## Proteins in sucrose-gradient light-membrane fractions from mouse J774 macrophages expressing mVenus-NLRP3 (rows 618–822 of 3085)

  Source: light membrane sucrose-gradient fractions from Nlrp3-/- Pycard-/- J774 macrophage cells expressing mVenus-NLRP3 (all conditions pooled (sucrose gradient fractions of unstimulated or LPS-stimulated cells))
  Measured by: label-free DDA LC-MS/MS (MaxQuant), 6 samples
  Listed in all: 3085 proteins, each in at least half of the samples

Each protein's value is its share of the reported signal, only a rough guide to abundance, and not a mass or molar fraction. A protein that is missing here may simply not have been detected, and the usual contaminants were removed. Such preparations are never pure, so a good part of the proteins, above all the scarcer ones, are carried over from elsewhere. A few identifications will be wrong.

gene_name	protein	abundance (%)	usual_location
Tor3a	Torsin-3A	0.021	cytoplasm and endoplasmic reticulum
Lss	Lanosterol synthase	0.021	endoplasmic reticulum
Plxnb2	Plexin-B2	0.021	cell membrane
Dhx15	ATP-dependent RNA helicase DHX15	0.021	nucleus and nucleolus
Stap1	Signal-transducing adaptor protein 1	0.021	nucleus and cytoplasm
Dynll1	Dynein light chain 1, cytoplasmic	0.021	cytoplasm and cytoskeleton
Sf3b5	Splicing factor 3B subunit 5	0.021	nucleus
Sec61g	Protein transport protein Sec61 subunit gamma	0.021	endoplasmic reticulum
Fam91a1	Protein FAM91A1	0.021	Golgi and cytoplasmic vesicle
H2-K1	H-2 class I histocompatibility antigen, K-D alpha chain	0.021	membrane
Degs1	Sphingolipid delta(4)-desaturase DES1	0.021	mitochondrion and endoplasmic reticulum
Dnajc13	DnaJ heat shock protein family (Hsp40) member C13	0.021	
Aqr	RNA helicase aquarius	0.021	nucleus and nucleoplasm
Nme2	Nucleoside diphosphate kinase B	0.021	cytoplasm and cell projection
Psmd14	26S proteasome non-ATPase regulatory subunit 14	0.021	
Srsf7	Serine/arginine-rich splicing factor 7	0.021	nucleus and cytoplasm
Pcna	Proliferating cell nuclear antigen	0.021	nucleus
Ywhaz	14-3-3 protein zeta/delta	0.021	cytoplasm and melanosome
Sec24b	SEC24 homolog B, COPII coat complex component	0.021	
Setd3	Actin-histidine N-methyltransferase	0.021	cytoplasm and nucleus
Dock11	Dedicator of cytokinesis protein 11	0.021	
Rpa2	Replication protein A 32 kDa subunit	0.021	nucleus and pml body
Spef2	Sperm flagellar protein 2	0.02	cell projection and cilium
Aldh16a1	Aldehyde dehydrogenase family 16 member A1	0.02	
Atp2b1	Plasma membrane calcium-transporting ATPase 1	0.02	cell membrane and basolateral cell membrane
Ppia	Peptidyl-prolyl cis-trans isomerase A	0.02	cytoplasm and secreted
Fads2	Acyl-CoA 6-desaturase	0.02	endoplasmic reticulum
Cnpy2	Protein canopy homolog 2	0.02	endoplasmic reticulum
Sptlc1	Serine palmitoyltransferase 1	0.02	endoplasmic reticulum
Plod1	Procollagen-lysine,2-oxoglutarate 5-dioxygenase 1	0.02	rough endoplasmic reticulum membrane
Tpp2	Tripeptidyl-peptidase 2	0.02	cytoplasm and nucleus
Soat1	Sterol O-acyltransferase 1	0.02	endoplasmic reticulum
Stip1	Stress-induced-phosphoprotein 1	0.02	cytoplasm and nucleus
Uqcrc1	Cytochrome b-c1 complex subunit 1, mitochondrial	0.02	mitochondrion
Ptrh2	Peptidyl-tRNA hydrolase 2, mitochondrial	0.02	mitochondrion
Cd14	Monocyte differentiation antigen CD14	0.02	cell membrane and secreted
Skic3	Superkiller complex protein 3	0.02	cytoplasm and nucleus
Tubgcp3	Gamma-tubulin complex component 3	0.02	cytoplasm and cytoskeleton
Cs	Citrate synthase, mitochondrial	0.02	mitochondrion
Pofut1	GDP-fucose protein O-fucosyltransferase 1	0.02	endoplasmic reticulum
Pelo	Protein pelota homolog	0.02	cytoplasm
Lgals1	Galectin-1	0.02	secreted and extracellular space
Fam98b	Protein FAM98B	0.02	nucleus and cytoplasm
Sec63	Translocation protein SEC63 homolog	0.02	endoplasmic reticulum
Exosc10	Exosome complex component 10	0.02	cytoplasm and nucleus
Ap2m1	AP-2 complex subunit mu	0.02	cell membrane and membrane
Arpc5	Actin-related protein 2/3 complex subunit 5	0.02	cytoplasm and cytoskeleton
Reep5	Receptor expression-enhancing protein 5	0.019	endoplasmic reticulum and sarcoplasmic reticulum membrane
Tra2b	Transformer-2 protein homolog beta	0.019	nucleus
Cnot9	CCR4-NOT transcription complex subunit 9	0.019	nucleus and cytoplasm
Pgk1	Phosphoglycerate kinase 1	0.019	cytoplasm and cytosol
Sf3a3	Splicing factor 3A subunit 3	0.019	nucleus
Vdac1	Non-selective voltage-gated ion channel VDAC1	0.019	mitochondrion and cell membrane
Safb	Scaffold attachment factor B1	0.019	nucleus
Lpl	Lipoprotein lipase	0.019	cell membrane and secreted
Snrpd2	Small nuclear ribonucleoprotein Sm D2	0.019	cytoplasm and cytosol
Dad1	Dolichyl-diphosphooligosaccharide--protein glycosyltransferase subunit DAD1	0.019	endoplasmic reticulum
Clcc1	Chloride channel CLIC-like protein 1	0.019	endoplasmic reticulum
Slc1a5	Neutral amino acid transporter B(0)	0.019	cell membrane and melanosome
Sel1l	Protein sel-1 homolog 1	0.019	endoplasmic reticulum
Tial1	Nucleolysin TIAR	0.019	
Tmx3	Protein disulfide-isomerase TMX3	0.019	endoplasmic reticulum
Pld4	5'-3' exonuclease PLD4	0.019	endoplasmic reticulum and Golgi
Sec23b	Protein transport protein Sec23B	0.019	cytoplasmic vesicle and copii-coated vesicle membrane
Dync1i2	Cytoplasmic dynein 1 intermediate chain 2	0.019	cytoplasm and cytoskeleton
Ogt	UDP-N-acetylglucosamine--peptide N-acetylglucosaminyltransferase 110 kDa subunit	0.019	cytoplasm and nucleus
Clptm1	Putative lipid scramblase CLPTM1	0.019	membrane
Skic2	Superkiller complex protein 2	0.019	nucleus and cytoplasm
Xrn2	5'-3' exoribonuclease 2	0.019	nucleus and nucleolus
Tmed9	Transmembrane emp24 domain-containing protein 9	0.019	endoplasmic reticulum and Golgi
Igf2bp3	Insulin-like growth factor 2 mRNA-binding protein 3	0.018	nucleus and cytoplasm
Ermp1	Endoplasmic reticulum metallopeptidase 1	0.018	endoplasmic reticulum
Emd	Emerin	0.018	nucleus
Eif6	Eukaryotic translation initiation factor 6	0.018	cytoplasm and nucleus
U2af1	Splicing factor U2AF 35 kDa subunit	0.018	nucleus
Psma1	Proteasome subunit alpha type-1	0.018	cytoplasm and nucleus
Csnk2b	Casein kinase II subunit beta	0.018	nucleus
Celf2	CUGBP Elav-like family member 2	0.018	nucleus and cytoplasm
Pabpn1	Polyadenylate-binding protein 2	0.018	cytoplasm and nucleus
Ccar1	Cell division cycle and apoptosis regulator protein 1	0.018	cytoplasm and perinuclear region
Sbds	Ribosome maturation protein SBDS	0.018	cytoplasm and nucleus
Lmf2	Lipase maturation factor 2	0.018	endoplasmic reticulum
Tmed7	Transmembrane emp24 domain-containing protein 7	0.018	
Sdha	Succinate dehydrogenase [ubiquinone] flavoprotein subunit, mitochondrial	0.018	mitochondrion
Cdk1	Cyclin-dependent kinase 1	0.018	nucleus and cytoplasm
Fbl	rRNA 2'-O-methyltransferase fibrillarin	0.018	nucleus and nucleolus
Cd68	Macrosialin	0.018	endosome membrane and lysosome
Smarcc1	SWI/SNF complex subunit SMARCC1	0.018	nucleus and cytoplasm
Immt	MICOS complex subunit Mic60	0.018	mitochondrion
Psma7	Proteasome subunit alpha type-7	0.018	cytoplasm and nucleus
Mycbp	c-Myc-binding protein	0.017	cytoplasm and nucleus
Prrc2a	Protein PRRC2A	0.017	cytoplasm and nucleus
Snrpf	Small nuclear ribonucleoprotein F	0.017	cytoplasm and cytosol
Snrpg	Small nuclear ribonucleoprotein G	0.017	cytoplasm and cytosol
Srp72	Signal recognition particle subunit SRP72	0.017	
Rab31	Ras-related protein Rab-31	0.017	early endosome and Golgi
Rad50	DNA repair protein RAD50	0.017	nucleus and chromosome
Lyz2	Lysozyme C-2	0.017	secreted
Msmo1	Methylsterol monooxygenase 1	0.017	endoplasmic reticulum
Ddx3y	ATP-dependent RNA helicase DDX3Y	0.017	cytoplasm and nucleus
Rab18	Ras-related protein Rab-18	0.017	endoplasmic reticulum and Golgi
Srpk1	SRSF protein kinase 1	0.017	cytoplasm and nucleus
Ncapd2	Condensin complex subunit 1	0.017	nucleus and cytoplasm
Stag2	Cohesin subunit SA-2	0.017	nucleus and chromosome
Tmco1	Calcium load-activated calcium channel	0.017	endoplasmic reticulum and Golgi
Vwa5a	von Willebrand factor A domain-containing protein 5A	0.017	
Nars1	Asparagine--tRNA ligase, cytoplasmic	0.017	cytoplasm
Pdcd6ip	Programmed cell death 6-interacting protein	0.017	cytoplasm and cytosol
Lipa	Lysosomal acid lipase/cholesteryl ester hydrolase	0.017	lysosome
Dhrs4	Dehydrogenase/reductase SDR family member 4	0.017	peroxisome
Cstf1	Cleavage stimulation factor subunit 1	0.017	nucleus
Prpf4	U4/U6 small nuclear ribonucleoprotein Prp4	0.017	nucleus
Tpp1	Tripeptidyl-peptidase 1	0.017	lysosome and melanosome
Dnaja2	DnaJ homolog subfamily A member 2	0.017	membrane
Tmem109	Voltage-gated monoatomic cation channel TMEM109	0.017	nucleus and endoplasmic reticulum
Ap2a2	AP-2 complex subunit alpha-2	0.016	cell membrane and membrane
Arl6ip5	PRA1 family protein 3	0.016	endoplasmic reticulum and cell membrane
Exosc2	Exosome complex component RRP4	0.016	cytoplasm and nucleus
Tor1aip2	Torsin-1A-interacting protein 2	0.016	endoplasmic reticulum and nucleus
Tmpo	Lamina-associated polypeptide 2, isoforms alpha/zeta	0.016	nucleus and chromosome
Sting1	Stimulator of interferon genes protein	0.016	endoplasmic reticulum and cytoplasm
Hm13	Signal peptide peptidase	0.016	endoplasmic reticulum and membrane
Ctsz	Cathepsin Z	0.016	lysosome
Calm3/Calm2/Calm1/…	Calmodulin-3	0.016	cytoplasm and cytoskeleton
Exosc4	Exosome complex component RRP41	0.016	cytoplasm and nucleus
Kcnab2	Voltage-gated potassium channel subunit beta-2	0.016	cytoplasm and membrane
Rab8a	Ras-related protein Rab-8A	0.016	cell membrane and Golgi
Fcer1g	High affinity immunoglobulin epsilon receptor subunit gamma	0.016	cell membrane
Pnkp	Bifunctional polynucleotide phosphatase/kinase	0.016	nucleus
Scamp3	Secretory carrier-associated membrane protein 3	0.016	membrane
Mbnl1	Muscleblind-like protein 1	0.016	nucleus and cytoplasm
Snrpd3	Small nuclear ribonucleoprotein Sm D3	0.016	cytoplasm and cytosol
Atp6ap1	V-type proton ATPase subunit S1	0.016	endoplasmic reticulum and cytoplasmic vesicle
Glg1	Golgi apparatus protein 1	0.016	cell membrane and Golgi
Sirpa	Tyrosine-protein phosphatase non-receptor type substrate 1	0.016	membrane
Sec11a	Signal peptidase complex catalytic subunit SEC11A	0.016	endoplasmic reticulum
Kpna4	Importin subunit alpha-3	0.016	cytoplasm and nucleus
Stx12	Syntaxin-12	0.016	endosome membrane and Golgi
Arsb	Arylsulfatase B	0.016	lysosome and cell surface
Ezr	Ezrin	0.015	apical cell membrane and cell projection
Sars1	Serine--tRNA ligase, cytoplasmic	0.015	cytoplasm and nucleus
Pura	Transcriptional activator protein Pur-alpha	0.015	nucleus
Dcakd	Dephospho-CoA kinase domain-containing protein	0.015	
Exosc5	Exosome complex component RRP46	0.015	nucleus and nucleolus
Tm9sf2	Transmembrane 9 superfamily member 2	0.015	endosome membrane and Golgi
Tram1	Translocating chain-associated membrane protein 1	0.015	endoplasmic reticulum
Lrrc47	Leucine-rich repeat-containing protein 47	0.015	
Pgrmc2	Membrane-associated progesterone receptor component 2	0.015	membrane and nucleus
Uqcrc2	Cytochrome b-c1 complex subunit 2, mitochondrial	0.015	mitochondrion
Srsf6	Serine/arginine-rich splicing factor 6	0.015	nucleus
Nup155	Nuclear pore complex protein Nup155	0.015	nucleus and nuclear pore complex
Rbpj	Recombining binding protein suppressor of hairless	0.015	nucleus and cytoplasm
Lima1	LIM domain and actin-binding protein 1	0.015	cytoplasm and cell junction
Anxa4	Annexin A4	0.015	zymogen granule membrane
Etf1	Eukaryotic peptide chain release factor subunit 1	0.015	cytoplasm
Pgrmc1	Membrane-associated progesterone receptor component 1	0.015	microsome membrane and endoplasmic reticulum
Hdac1	Histone deacetylase 1	0.015	nucleus
Tor1b	Torsin-1B	0.015	endoplasmic reticulum and nucleus
Pelp1	Proline-, glutamic acid- and leucine-rich protein 1	0.015	nucleus and nucleolus
Tor1aip1	Torsin-1A-interacting protein 1	0.015	nucleus
Rangap1	Ran GTPase-activating protein 1	0.015	cytoplasm and nucleus
Tmed2	Transmembrane emp24 domain-containing protein 2	0.015	cytoplasmic vesicle membrane and cytoplasmic vesicle
Pigt	GPI-anchor transamidase component PIGT	0.015	endoplasmic reticulum
Cluh	Clustered mitochondria protein homolog	0.015	cytoplasm and cytoplasmic granule
Znf207	BUB3-interacting and GLEBS motif-containing protein ZNF207	0.015	nucleus and chromosome
Sqstm1	Sequestosome-1	0.015	cytoplasmic vesicle and autophagosome
Mov10	Putative helicase MOV-10	0.015	cytoplasm and p-body
Hcls1	Hematopoietic lineage cell-specific protein	0.015	mitochondrion
Nrp1	Neuropilin-1	0.014	mitochondrion and cell membrane
Cpsf3	Cleavage and polyadenylation specificity factor subunit 3	0.014	nucleus
Zc3hav1	Zinc finger CCCH-type antiviral protein 1	0.014	cytoplasm and nucleus
Sptlc2	Serine palmitoyltransferase 2	0.014	endoplasmic reticulum
Ncaph2	Condensin-2 complex subunit H2	0.014	nucleus
Eif4g3	Eukaryotic translation initiation factor 4 gamma 3	0.014	
Tpd52l2	Tumor protein D54	0.014	
Atl2	Atlastin-2	0.014	endoplasmic reticulum
Lrrfip1	Leucine-rich repeat flightless-interacting protein 1	0.014	nucleus and cytoplasm
Hnrnpc	Heterogeneous nuclear ribonucleoproteins C1/C2	0.014	nucleus
Sart1	U4/U6.U5 tri-snRNP-associated protein 1	0.014	nucleus
Rab1b	Ras-related protein Rab-1B	0.014	cytoplasm and membrane
Emc2	ER membrane protein complex subunit 2	0.014	endoplasmic reticulum
Ssb	Lupus La protein homolog	0.014	nucleus
Tbl2	Transducin beta-like protein 2	0.014	
Cyba	Cytochrome b-245 light chain	0.014	cell membrane
Taf15	TAF15 RNA polymerase II, TATA box binding protein (TBP)-associated factor	0.014	
Tap2	Antigen peptide transporter 2	0.014	endoplasmic reticulum
Rps27l	Small ribosomal subunit protein eS27-like	0.014	
Dnajc10	DnaJ homolog subfamily C member 10	0.014	endoplasmic reticulum
Exosc7	Exosome complex exonuclease RRP42	0.014	nucleus and nucleolus
Nptn	Neuroplastin	0.014	cell membrane and postsynaptic density
Dpm1	Dolichol-phosphate mannosyltransferase subunit 1	0.014	endoplasmic reticulum
Purb	Transcriptional regulator protein Pur-beta	0.014	nucleus
Pno1	RNA-binding protein PNO1	0.014	nucleus and nucleolus
Aup1	Lipid droplet-regulating VLDL assembly factor AUP1	0.014	endoplasmic reticulum and lipid droplet
Lamtor1	Ragulator complex protein LAMTOR1	0.014	lysosome and late endosome membrane
Niban2	Protein Niban 2	0.014	cytoplasm and cytosol
Pbxip1	Pre-B-cell leukemia transcription factor-interacting protein 1	0.014	cytoplasm and cytoskeleton
Ddb1	DNA damage-binding protein 1	0.014	cytoplasm and nucleus
Mdh2	Malate dehydrogenase, mitochondrial	0.014	mitochondrion
Iqsec3	IQ motif and SEC7 domain-containing protein 3	0.014	cytoplasm and postsynaptic density
Cul1	Cullin-1	0.014	
Rfc5	Replication factor C subunit 5	0.014	nucleus
Frg1	Protein FRG1	0.014	nucleus and cajal body
Elp1	Elongator complex protein 1	0.014	cytoplasm and nucleus
Naa35	N-alpha-acetyltransferase 35, NatC auxiliary subunit	0.014	cytoplasm